Title: I79_010753 Alpha-actinin-4 in Cricetulus griseus [G3HJB1]

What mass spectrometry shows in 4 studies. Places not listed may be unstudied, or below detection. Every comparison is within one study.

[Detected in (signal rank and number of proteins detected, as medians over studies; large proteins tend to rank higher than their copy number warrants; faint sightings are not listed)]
* CHO-K1GS cells	no. 280 of 4700 (1 study)
* CHO-K1 cells	no. 690 of 4400 (3 studies, 400 to 1200)

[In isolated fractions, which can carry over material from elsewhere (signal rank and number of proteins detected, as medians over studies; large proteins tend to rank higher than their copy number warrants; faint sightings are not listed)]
* CHO cells, subcellular fractions pooled	no. 580 of 4600 (1 study)